PF3D7_0826600 (SNARE protein, putative), Plasmodium falciparum

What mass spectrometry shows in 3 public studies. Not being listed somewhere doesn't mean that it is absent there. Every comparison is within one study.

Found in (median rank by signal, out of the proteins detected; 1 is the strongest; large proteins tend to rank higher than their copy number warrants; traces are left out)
  cultured cells — no. 2500 of 3700 (1 study)
  gametocytes — no. 2900 of 4300 (1 study)
  asexual blood stage (Plasmodium falciparum with Homo sapiens) — no. 3800 of 5900 (1 study)